## Transcription corepressor MIG3 (MIG3) in Saccharomyces cerevisiae

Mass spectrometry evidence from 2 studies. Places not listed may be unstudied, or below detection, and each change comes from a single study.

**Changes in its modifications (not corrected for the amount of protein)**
* S242 phosphorylation (P39943): rapamycin for 1 h vs untreated, in npr1 deletion cells — Saccharomyces cerevisiae cells grown in synthetic dextrose complete medium — 2.3x lower (n=3)
* S242 phosphorylation (P39943): nitrogen starvation vs exponential growth, wild type — Saccharomyces cerevisiae wild-type cells grown in synthetic dextrose complete medium — 10x lower (n=6)
* S245 phosphorylation (P39943): nitrogen starvation vs exponential growth, wild type — Saccharomyces cerevisiae wild-type cells grown in synthetic dextrose complete medium — 1.9x lower (n=6)